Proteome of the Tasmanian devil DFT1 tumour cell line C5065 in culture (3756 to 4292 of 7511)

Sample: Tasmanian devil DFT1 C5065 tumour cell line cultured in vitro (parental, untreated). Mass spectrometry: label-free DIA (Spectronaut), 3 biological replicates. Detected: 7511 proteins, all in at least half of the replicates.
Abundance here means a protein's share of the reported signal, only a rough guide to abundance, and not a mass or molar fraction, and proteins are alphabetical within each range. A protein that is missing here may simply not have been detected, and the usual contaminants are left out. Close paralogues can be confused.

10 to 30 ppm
BMERB domain-containing protein (A0A7N4NGZ0); Dynein light chain (A0A7N4NJW8); Tetratricopeptide repeat protein 38 (A0A7N4NJX2); Menin (A0A7N4NUS4); RRM domain-containing protein (A0A7N4P4P1); FHA domain-containing protein (A0A7N4P7M5); Calponin-homology (CH) domain-containing protein (A0A7N4P992); Myosin motor domain-containing protein (A0A7N4PA22); Centrosomal protein 250 (A0A7N4PTF7); Slingshot protein phosphatase 3 (A0A7N4PY32); Arf-GAP domain-containing protein (A0A7N4PYM0); GB1/RHD3-type G domain-containing protein (A0A7N4UZ40); Aminotransferase class I/classII domain-containing protein (AADAT); Protein AAR2 homolog (AAR2); Abhydrolase domain containing 17B, depalmitoylase (ABHD17B); Ankyrin repeat and BTB domain containing 2 (ABTB2); Acyl-CoA-binding domain-containing protein 5 (ACBD5); Actin related protein 3B (ACTR3B); Actin related protein 6 (ACTR6); ADAM metallopeptidase domain 19 (ADAM19); ADAM metallopeptidase with thrombospondin type 1 motif 4 (ADAMTS4); ArfGAP with dual PH domains 1 (ADAP1); ADP-ribosylserine hydrolase (ADPRS); tubulin-glutamate carboxypeptidase (AGTPBP1); A-kinase anchoring protein 13 (AKAP13); Delta-aminolevulinic acid dehydratase (ALAD); Activated leukocyte cell adhesion molecule (ALCAM); Uncharacterized protein (ALG1); dolichyl-phosphate beta-glucosyltransferase (ALG5).
AMMECR1 domain-containing protein (AMMECR1); AMMECR1 domain-containing protein (AMMECR1L); Anaphase-promoting complex subunit 4 (ANAPC4); Ankyrin repeat domain 17 (ANKRD17); Ankyrin repeat domain 28 (ANKRD28); AP complex subunit sigma (AP4S1); Gamma-secretase subunit APH-1 (APH1B); Apolipoprotein E (APOE); Rho GTPase activating protein 10 (ARHGAP10); Rho GTPase activating protein 35 (ARHGAP35); Rho guanine nucleotide exchange factor 12 (ARHGEF12); AT-rich interaction domain 1B (ARID1B); RBR-type E3 ubiquitin transferase (ARIH2); ADP ribosylation factor like GTPase 10 (ARL10); ADP ribosylation factor like GTPase 15 (ARL15); Armadillo repeat-containing domain-containing protein (ARMC10); Arrestin beta 2 (ARRB2); Arylsulfatase B (ARSB); ARVCF delta catenin family member (ARVCF); Activating signal cointegrator 1 complex subunit 2 (ASCC2); Activating signal cointegrator 1 complex subunit 3 (ASCC3); ASH2 like, histone lysine methyltransferase complex subunit (ASH2L); ATPase family AAA domain containing 2B (ATAD2B); Cyclic AMP-dependent transcription factor ATF-2 (ATF2); Polyamine-transporting ATPase 13A3 (ATP13A3); Calcium-transporting ATPase (ATP2B2); Phospholipid-transporting ATPase (ATP8A1); All-trans retinoic acid induced differentiation factor (ATRAID); Ataxin-10 (ATXN10).
AVL9 cell migration associated (AVL9); Galactosylgalactosylxylosylprotein 3-beta-glucuronosyltransferase (B3GAT3); B-cell receptor-associated protein (BCAP29); BCAR1 scaffold protein, Cas family member (BCAR1); Brain enriched myelin associated protein 1 (BCAS1); BAF chromatin remodeling complex subunit BCL7A (BCL7A); Mitochondrial chaperone BCS1 (BCS1L); t-SNARE coiled-coil homology domain-containing protein (BET1); BICD cargo adaptor 1 (BICD1); Baculoviral IAP repeat containing 6 (BIRC6); Phosphoglycerate mutase (BPGM); Biphenyl hydrolase like (BPHL); Chromosome 1 open reading frame 198 (C1orf198); Complement C3 (C3); DUF2452 domain-containing protein (C3H1orf50); Chromosome 7 open reading frame 50 (C7orf50); Guided entry of tail-anchored proteins factor (CAMLG); cysteine--tRNA ligase (CARS2); Carbonyl reductase 4 (CBR4); Chromobox 4 (CBX4); Myosin tail domain-containing protein (CCDC102A); Coiled-coil domain containing 3 (CCDC3); Cyclin L2 (CCNL2); Superoxide dismutase copper chaperone (CCS); CD44 antigen (CD44); Cell division cycle 23 (CDC23); Cyclin dependent kinase 19 (CDK19); Cyclin dependent kinase 2 (CDK2); tRNA-t(6)A37 methylthiotransferase (CDKAL1).
CCAAT enhancer binding protein beta (CEBPB); Cell migration inducing hyaluronidase 2 (CEMIP2); Ceramide synthase 5 (CERS5); Cilia- and flagella-associated protein 36 (CFAP36); Cingulin like 1 (CGNL1); Chromatin assembly factor 1 subunit B (CHAF1B); IMS import disulfide relay-system CHCH-CHCH-like Cx9C domain-containing protein (CHCHD5); Chromodomain helicase DNA binding protein 1 like (CHD1L); DNA helicase (CHD2); Checkpoint kinase 2 (CHEK2); Charged multivesicular body protein 7 (CHMP7); Hexosyltransferase (CHSY1); Cytosolic iron-sulfur assembly component 2A (CIAO2A); CDC like kinase 3 (CLK3); CLN5 intracellular trafficking protein (CLN5); CLPTM1 like (CLPTM1L); COX assembly mitochondrial protein (CMC2); Metal transporter (CNNM4); Cytochrome c oxidase assembly factor 7 (COA7); Conserved oligomeric Golgi complex subunit 1 (COG1); Conserved oligomeric Golgi complex subunit 7 (COG7); Collagen type XV alpha 1 chain (COL15A1); COMM domain containing 10 (COMMD10); COMM domain-containing protein 3 (COMMD3); COP9 signalosome subunit 7B (COPS7B); Coenzyme Q8A (COQ8A); Coenzyme Q8B (COQ8B); Coronin (CORO7); Cytochrome c oxidase subunit 1 (COX1).
Cytochrome c oxidase subunit 7A2 like (COX7A2L); Cysteine-rich PDZ-binding protein (CRIPT); Crystallin zeta like 1 (CRYZL1); Casein kinase 1 epsilon (CSNK1E); non-specific serine/threonine protein kinase (CSNK1G2); Cleavage stimulation factor 50 kDa subunit (CSTF1); CCCTC-binding factor (CTCF); Cytoplasmic tRNA 2-thiolation protein 2 (CTU2); DAB adaptor protein 1 (DAB1); DDB1- and CUL4-associated factor 13 (DCAF13); Doublecortin like kinase 1 (DCLK1); Doublecortin like kinase 2 (DCLK2); RNA helicase (DDX20); DNA fragmentation factor subunit alpha (DFFA); Dehydrogenase/reductase 7B (DHRS7B); Diaphanous related formin 1 (DIAPH1); rRNA adenine N(6)-methyltransferase (DIMT1); DMAP1-binding domain-containing protein (DIP2A); Dystrophin (DMD); Acyl-CoA thioester hydrolase/bile acid-CoA amino acid N-acetyltransferase domain-containing protein (DNAL1); Dynamin-binding protein (DNMBP); Dedicator of cytokinesis 11 (DOCK11); Deoxyhypusine hydroxylase (DOHH); Protein DPCD (DPCD); Protein Dr1 (DR1); Dystrobrevin (DTNB); Dual specificity phosphatase 19 (DUSP19); Dishevelled segment polarity protein 3 (DVL3); Dynein cytoplasmic 2 heavy chain 1 (DYNC2H1).
Dynein light chain Tctex-type 3 (DYNLT3); Enhancer of mRNA-decapping protein 3 (EDC3); alpha-1,2-Mannosidase (EDEM2); EI24 autophagy associated transmembrane protein (EI24); Elongator complex protein 2 (ELP2); ER membrane protein complex subunit 8 (EMC8); Endonuclease (ENDOG); phosphopyruvate hydratase (ENO3); SMB domain-containing protein (ENPP1); FERM domain-containing protein (EPB41L1); General transcription and DNA repair factor IIH helicase subunit XPD (ERCC2); Endoplasmic reticulum-Golgi intermediate compartment protein (ERGIC2); Exocyst complex component (EXOC6); Exocyst complex component 8 (EXOC8); Eyes absent homolog (EYA3); Fatty acid desaturase 1 (FADS1); Fumarylacetoacetase (FAH); Family with sequence similarity 219 member A (FAM219A); Family with sequence similarity 8 member A1 (FAM8A1); FA complementation group I (FANCI); F-box and WD repeat domain containing 9 (FBXW9); FCF1 rRNA-processing protein (FCF1); F-BAR domain only protein 2 (FCHO2); Four and a half LIM domains 3 (FHL3); FGF1 intracellular binding protein (FIBP); Focadhesin (FOCAD); FRA10A associated CGG repeat 1 (FRA10AC1); VWFC domain-containing protein (FRAS1); Fibronectin type III and SPRY domain containing 1 like (FSD1L).
Alpha-(1,6)-fucosyltransferase (FUT8); LIM zinc-binding domain-containing protein (G3VA81); Ig-like domain-containing protein (G3VDS5); Uncharacterized protein (G3WSQ4); Galactokinase 2 (GALK2); GATA zinc finger domain containing 2A (GATAD2A); Glutamine amidotransferase like class 1 domain containing 1 (GATD1); Non-lysosomal glucosylceramidase (GBA2); Ganglioside induced differentiation associated protein 2 (GDAP2); Gem nuclear organelle associated protein 4 (GEMIN4); Gem nuclear organelle associated protein 8 (GEMIN8); glutamine--fructose-6-phosphate transaminase (isomerizing) (GFPT2); Geranylgeranyl diphosphate synthase 1 (GGPS1); GYF domain-containing protein (GIGYF2); glutaminase (GLS2); Golgin A7 (GOLGA7); GPN-loop GTPase 3 (GPN3); G protein-coupled receptor 108 (GPR108); Glutathione peroxidase (GPX8); General transcription factor IIE subunit 1 (GTF2E1); General transcription factor IIH subunit (GTF2H2); General transcription factor IIIC subunit 4 (GTF3C4); Gametocyte specific factor 1 (GTSF1); Glycogenin 1 (GYG1); Uncharacterized protein (HAUS3); Protein HGH1 homolog (HGH1); Histidine triad nucleotide binding protein 2 (HINT2); Huntingtin interacting protein 1 (HIP1); BPL/LPL catalytic domain-containing protein (HLCS).
Abasic site processing protein HMCES (HMCES); HIV-1 Tat interactive protein 2 (HTATIP2); RRM domain-containing protein (HTATSF1); Intraflagellar transport 27 (IFT27); Inflammation and lipid regulator with UBA-like and NBR1-like domains (ILRUN); Inosine-5'-monophosphate dehydrogenase (IMPDH); Inositol polyphosphate-1-phosphatase (INPP1); inositol-polyphosphate 5-phosphatase (INPP5A); Inositol polyphosphate-5-phosphatase F (INPP5F); Integrator complex subunit 4 (INTS4); Integrator complex subunit 8 (INTS8); Importin-13 (IPO13); ISY1 splicing factor homolog (ISY1); Integrin beta (ITGB2); Tyrosine-protein kinase (JAK1); Junctional adhesion molecule 3 (JAM3); Kelch repeat and BTB domain containing 8 (KBTBD8); Potassium voltage-gated channel modifier subfamily V member 2 (KCNV2); Potassium channel tetramerisation-type BTB domain-containing protein (KCTD10); Potassium channel tetramerization domain containing 21 (KCTD21); Kinesin family member 11 (KIF11); Kinesin family member 4A (KIF4A); Kinesin associated protein 3 (KIFAP3); L1 cell adhesion molecule (L1CAM); LARGE xylosyl- and glucuronyltransferase 1 (LARGE1); HTH La-type RNA-binding domain-containing protein (LARP4B); LETM1 domain containing 1 (LETMD1); Legumain (LGMN); LLGL scribble cell polarity complex component 1 (LLGL1).
Lipase maturation factor (LMF2); Lamin B1 (LMNB1); Uncharacterized protein (LOC100913369); IF rod domain-containing protein (LOC100916313); NF-kappa-B-activating protein C-terminal domain-containing protein (LOC100916475); Collagen type XX alpha 1 chain (LOC100916953); Protoheme IX farnesyltransferase, mitochondrial (LOC100930365); AB hydrolase-1 domain-containing protein (LOC100931196); Cytochrome P450 (LOC100931836); Poly [ADP-ribose] polymerase (LOC100932203); LRAT domain-containing protein (LOC100932477); Tudor domain-containing protein (LOC100933809); Gasdermin-A (LOC100934670); Wiskott-Aldrich syndrome protein family member (LOC100934823); RRM domain-containing protein (LOC100934912); Nucleoside diphosphate kinase-like domain-containing protein (LOC105750810); Cytochrome P450 family 4 subfamily F member 22 (LOC111719596); Solute carrier family 11 member 1 (LOC116419208); GB1/RHD3-type G domain-containing protein (LOC116423786); palmitoyl-protein hydrolase (LYPLAL1); Macrophage immunometabolism regulator (MACIR); RING-type E3 ubiquitin transferase (MAEA); Microtubule associated protein 1 light chain 3 alpha (MAP1LC3A); Microtubule associated protein 1 light chain 3 beta (MAP1LC3B); Protein kinase domain-containing protein (MAP3K4); Mitogen-activated protein kinase kinase kinase 7 (MAP3K7); Mitogen-activated protein kinase (MAPK7); Membrane associated ring-CH-type finger 5 (MARCHF5); MAU2 chromatid cohesion factor homolog (MAU2).
Chromatin modification-related protein MEAF6 (MEAF6); Mediator of RNA polymerase II transcription subunit 1 (MED1); Mediator of RNA polymerase II transcription subunit 14 (MED14); Mediator of RNA polymerase II transcription subunit 16 (MED16); Mediator of RNA polymerase II transcription subunit 22 (MED22); Mediator of RNA polymerase II transcription subunit 28 (MED28); Protein MEMO1 (MEMO1); Methyltransferase like 15 (METTL15); Methyltransferase 3, N6-adenosine-methyltransferase complex catalytic subunit (METTL3); Milk fat globule-EGF factor 8 protein (MFGE8); Mitofusin 2 (MFN2); Major facilitator superfamily domain containing 13A (MFSD13A); MIA SH3 domain ER export factor 2 (MIA2); Misshapen like kinase 1 (MINK1); Myeloid leukemia factor 2 (MLF2); Malonyl-CoA decarboxylase (MLYCD); Metabolism of cobalamin associated B (MMAB); MNAT1 component of CDK activating kinase (MNAT1); RNA helicase (MOV10); Mannose-6-phosphate isomerase (MPI); Maestro heat like repeat family member 1 (MROH1); Mitochondrial ribosomal protein L11 (MRPL11); Mitochondrial ribosomal protein L14 (MRPL14); Large ribosomal subunit protein bL19m (MRPL19); Large ribosomal subunit protein uL22m (MRPL22); Large ribosomal subunit protein mL46 (MRPL46); Large ribosomal subunit protein mL49 (MRPL49); RRM domain-containing protein (MSI1); Mitochondrial carrier 1 (MTCH1).
Mitochondrial transcription termination factor 3 (MTERF3); Mitochondrial fission process protein 1 (MTFP1); Mitochondrial translational initiation factor 3 (MTIF3); Phosphatidylinositol-3,5-bisphosphate 3-phosphatase (MTM1); Myotubularin phosphatase domain-containing protein (MTMR9); Mitochondrial transcription rescue factor 1 (MTRES1); Microsomal triglyceride transfer protein large subunit (MTTP); Myosin IXB (MYO9B); N-alpha-acetyltransferase 40 (NAA40); ceramidase (NAAA); Nucleic acid binding protein 2 (NABP2); NSF attachment protein gamma (NAPG); Nibrin (NBN); Neurocalcin delta (NCALD); Non-SMC condensin I complex subunit G (NCAPG); Nuclear cap-binding protein subunit 2 (NCBP2); Cytoplasmic protein (NCK2); [heparan sulfate]-glucosamine N-sulfotransferase (NDST1); NADH dehydrogenase [ubiquinone] 1 alpha subcomplex subunit 10, mitochondrial (NDUFA10); Complex I intermediate-associated protein 30, mitochondrial (NDUFAF1); NADH dehydrogenase [ubiquinone] 1 alpha subcomplex assembly factor 3 (NDUFAF3); NADH:ubiquinone oxidoreductase complex assembly factor 5 (NDUFAF5); Protein arginine methyltransferase NDUFAF7 (NDUFAF7); Negative elongation factor E (NELFE); Nuclear factor 1 (NFIC); Peptide-N(4)-(N-acetyl-beta-glucosaminyl)asparagine amidase (NGLY1); Niban apoptosis regulator 1 (NIBAN1); Ninjurin 1 (NINJ1); NFKB inhibitor interacting Ras like 2 (NKIRAS2).
Notchless protein homolog 1 (NLE1); 60S ribosomal export protein NMD3 (NMD3); Nitric oxide associated 1 (NOA1); Nucleolar protein 4 like (NOL4L); Nitric oxide synthase-interacting protein (NOSIP); NOP2/Sun RNA methyltransferase 4 (NSUN4); NOP2/Sun RNA methyltransferase 5 (NSUN5); NUAK family kinase 1 (NUAK1); diphosphoinositol-polyphosphate diphosphatase (NUDT3); Nuclear VCP like (NVL); Origin recognition complex subunit 6 (ORC6); Oxysterol-binding protein (OSBPL1A); Otoancorin (OTOA); Oxidation resistance 1 (OXR1); Proton-activated chloride channel (PACC1); Phosphofurin acidic cluster sorting protein 2 (PACS2); Poly(ADP-ribose) polymerase family member 12 (PARP12); Parvin beta (PARVB); PAT1 homolog 1, processing body mRNA decay factor (PATL1); Polysaccharide biosynthesis domain-containing protein (PBDC1); Poly(rC) binding protein 4 (PCBP4); Protein-L-isoaspartate (D-aspartate) O-methyltransferase domain containing 1 (PCMTD1); PDZ and LIM domain 2 (PDLIM2); PDZ domain containing 8 (PDZD8); ATP-dependent 6-phosphofructokinase (PFKM); SCAN box domain-containing protein (PGBD1); Pleckstrin homology domain interacting protein (PHIP); Pleckstrin homology like domain family B member 1 (PHLDB1); Phosphatidylinositol 3-kinase catalytic subunit type 3 (PIK3C3).
Phosphatidylinositol-5-phosphate 4-kinase type 2 alpha (PIP4K2A); Phospholipase A2 group XV (PLA2G15); phospholipase A2 (PLA2G6); Pleckstrin homology and RhoGEF domain containing G4B (PLEKHG4B); Phospholipid phosphatase 3 (PLPP3); Polynucleotide kinase 3'-phosphatase (PNKP); Partner of NOB1 homolog (PNO1); DNA-directed RNA polymerase M/15kDa subunit domain-containing protein (POLR2I); RNA polymerase III subunit E (POLR3E); Protein O-linked-mannose beta-1,2-N-acetylglucosaminyltransferase (POMGNT1); Phosphopantothenoylcysteine synthetase (PPCS); Peptidyl-prolyl cis-trans isomerase (PPIL3); Serine/threonine-protein phosphatase 1 regulatory subunit 10 (PPP1R10); cGMP-dependent protein kinase interacting domain-containing protein (PPP1R12C); Protein phosphatase inhibitor 2 (PPP1R2); Serine/threonine-protein phosphatase 2A 56 kDa regulatory subunit (PPP2R5A); Protein arginine N-methyltransferase (PRMT7); Protein C receptor (PROCR); Proline rich coiled-coil 2B (PRRC2B); Phosphatidylserine synthase (PTDSS1); Prostaglandin reductase 2 (PTGR2); protein-tyrosine-phosphatase (PTPN12); Tyrosine-protein phosphatase non-receptor type (PTPN14); protein-tyrosine-phosphatase (PTPRD); Peroxisomal membrane protein 4 (PXMP4); Queuine tRNA-ribosyltransferase catalytic subunit 1 (QTRT1); Queuine tRNA-ribosyltransferase accessory subunit 2 (QTRT2); small monomeric GTPase (RAB27B); RAB33B, member RAS oncogene family (RAB33B).
RAB39B, member RAS oncogene family (RAB39B); Rabaptin, RAB GTPase binding effector protein 2 (RABEP2); RAB GTPase activating protein 1 (RABGAP1); RAB guanine nucleotide exchange factor 1 (RABGEF1); Rac GTPase activating protein 1 (RACGAP1); Rap associating with DIL domain (RADIL); Ral GTPase activating protein catalytic subunit alpha 2 (RALGAPA2); Rap-GAP domain-containing protein (RALGAPB); Ras-related protein Rap-2 (RAP2C); RNA binding motif protein 28 (RBM28); RNA binding motif protein 45 (RBM45); RNA binding motif protein 7 (RBM7); Receptor expression-enhancing protein (REEP3); Receptor expression-enhancing protein (REEP4); Replication factor C subunit 1 (RFC1); Refilin B (RFLNB); Ras homolog family member B (RHOB); Rab interacting lysosomal protein like 2 (RILPL2); RAB7A interacting MON1-CCZ1 complex subunit 1 (RIMOC1); Regulator of MON1-CCZ1 (RMC1); RING-type domain-containing protein (RNF128); RING-type E3 ubiquitin transferase (RNF2); non-specific serine/threonine protein kinase (ROCK2); RNA polymerase II associated protein 1 (RPAP1); Ribosomal protein L22 like 1 (RPL22L1); Ribonuclease P/MRP subunit p14 (RPP14); Ribonuclease P/MRP subunit p25 like (RPP25L); Regulation of nuclear pre-mRNA domain containing 2 (RPRD2); Plus3 domain-containing protein (RTF1).
Rhotekin (RTKN); Retinoid X receptor beta (RXRB); Protein SAAL1 (SAAL1); SAM domain-containing protein (SAMD1); Sin3A associated protein 130 (SAP130); Secernin 3 (SCRN3); 45 kDa calcium-binding protein (SDF4); SECIS binding protein 2 (SECISBP2); SUMO specific peptidase 3 (SENP3); O-phosphoseryl-tRNA(Sec) selenium transferase (SEPSECS); Septin (SEPTIN8); Serine incorporator 5 (SERINC5); SAGA complex associated factor 29 (SGF29); Sphingosine-1-phosphate lyase 1 (SGPL1); Sphingosine-1-phosphate phosphatase 1 (SGPP1); SH3 domain containing GRB2 like, endophilin B2 (SH3GLB2); SHC adaptor protein 1 (SHC1); SHC adaptor protein 4 (SHC4); NAD-dependent protein deacylase sirtuin-5, mitochondrial (SIRT5); Ski2 like RNA helicase (SKIC2); SLAIN motif family member 2 (SLAIN2); Solute carrier family 25 member 15 (SLC25A15); Solute carrier family 25 member 33 (SLC25A33); Solute carrier family 25 member 44 (SLC25A44); Solute carrier family 30 member 1 (SLC30A1); Solute carrier family 33 member 1 (SLC33A1); Solute carrier family 35 member B2 (SLC35B2); Solute carrier family 38 member 7 (SLC38A7); Solute carrier family 39 member 10 (SLC39A10).
Solute carrier family 4 member 1 adaptor protein (SLC4A1AP); Nonsense-mediated mRNA decay factor SMG8 (SMG8); SNARE-associated protein Snapin (SNAPIN); Sorting nexin-17 (SNX17); Sortilin 1 (SORT1); Sosondowah ankyrin repeat domain family member C (SOWAHC); SRY-box transcription factor 6 (SOX6); Spermatogenesis associated serine rich 2 (SPATS2); SPG11 vesicle trafficking associated, spatacsin (SPG11); SPG7 matrix AAA peptidase subunit, paraplegin (SPG7); TFIIS central domain-containing protein (SPOCD1); Serum response factor-binding protein 1 (SRFBP1); L-serine ammonia-lyase (SRR); Suppression of tumorigenicity 7 (ST7); ST8 alpha-N-acetyl-neuraminide alpha-2,8-sialyltransferase 1 (ST8SIA1); Signal transducer and activator of transcription (STAT2); Serine/threonine-protein kinase 11-interacting protein (STK11IP); Serine/threonine kinase 25 (STK25); non-specific serine/threonine protein kinase (STK39); SURP and G-patch domain containing 2 (SUGP2); Sulfatase modifying factor 1 (SUMF1); Sushi domain containing 2 (SUSD2); Pre-mRNA-splicing factor SYF2 (SYF2); TATA-box binding protein associated factor 3 (TAF3); TATA-box binding protein associated factor 4 (TAF4); Transport and golgi organization 6 homolog (TANGO6); TBC1 domain family member 22B (TBC1D22B); Transducin beta like 2 (TBL2); TATA box-binding protein-like 1 (TBPL1).
T cell activation inhibitor, mitochondrial (TCAIM); Transcription factor 20 (TCF20); Tectonic family member 1 (TCTN1); Tudor domain-containing protein 3 (TDRD3); Transcriptional enhancer factor TEF-5 (TEAD3); Telomerase associated protein 1 (TEP1); Testis expressed 10 (TEX10); Testis expressed 264, ER-phagy receptor (TEX264); rRNA adenine N(6)-methyltransferase (TFB1M); Transcription factor (TFDP1); Threonine synthase like 1 (THNSL1); TP53 induced glycolysis regulatory phosphatase (TIGAR); Mitochondrial import inner membrane translocase subunit Tim21 (TIMM21); Transmembrane 7 superfamily member 2 (TM7SF2); Calcium load-activated calcium channel (TMCO1); GOLD domain-containing protein (TMED1); Transmembrane protein 120A (TMEM120A); Transmembrane protein 161A (TMEM161A); Transmembrane protein 161B (TMEM161B); Cell cycle control protein (TMEM30A); Transmembrane protein 41B (TMEM41B); DNA topoisomerase (TOP3B); Torsin 1A interacting protein 2 (TOR1AIP2); Tumor protein p53 binding protein 1 (TP53BP1); Thiamine pyrophosphokinase (TPK1); Protein-tyrosine sulfotransferase (TPST1); Trafficking protein particle complex 2 (TRAPPC2); Trafficking protein particle complex subunit 8 (TRAPPC8); RING-type E3 ubiquitin transferase (TRIM2).
Tripartite motif containing 24 (TRIM24); RING-type E3 ubiquitin transferase (TRIM32); Thyroid hormone receptor interactor 11 (TRIP11); Pachytene checkpoint protein 2 homolog (TRIP13); Thyroid hormone receptor interactor 4 (TRIP4); U5 small nuclear ribonucleoprotein TSSC4 (TSSC4); Tetratricopeptide repeat domain 4 (TTC4); Tetratricopeptide repeat domain 7B (TTC7B); Gamma-tubulin complex component (TUBGCP4); Thioredoxin-like protein (TXNL4A); thioredoxin-disulfide reductase (TXNRD2); UBC core domain-containing protein (UBE2C); Ubiquitin conjugating enzyme E2 J2 (UBE2J2); Ubiquitin like 7 (UBL7); Grh/CP2 DB domain-containing protein (UBP1); UPF3B regulator of nonsense mediated mRNA decay (UPF3B); Vesicle transport protein USE1 (USE1); Ubiquitin carboxyl-terminal hydrolase (USP15); ubiquitinyl hydrolase 1 (USP24); Ubiquitin specific peptidase 28 (USP28); UTP23 small subunit processome component (UTP23); UTP3 small subunit processome component (UTP3); valine--tRNA ligase (VARS2); ubiquitinyl hydrolase 1 (VCPIP1); Vascular endothelial zinc finger 1 (VEZF1); Spermatogenesis-defective protein 39 homolog (VIPAS39); Vacuolar protein sorting 13 homolog A (VPS13A); VPS37C subunit of ESCRT-I (VPS37C); WD repeat domain 47 (WDR47).
WD repeat-containing protein 48 (WDR48); Wnt ligand secretion mediator (WLS); Yip1 domain family member 5 (YIPF5); Protein yippee-like (YPEL5); YTH domain-containing family protein (YTHDC1); YTH domain-containing family protein (YTHDF2); Zinc finger and BTB domain containing 20 (ZBTB20); Palmitoyltransferase (ZDHHC24); ZFP91 zinc finger protein, atypical E3 ubiquitin ligase (ZFP91); Zinc finger FYVE-type containing 21 (ZFYVE21); Zinc finger MYM-type containing 2 (ZMYM2); Zinc finger protein 536 (ZNF536); Zinc finger protein 609 (ZNF609); Zinc finger protein 830 (ZNF830); ZW10 interacting kinetochore protein (ZWINT).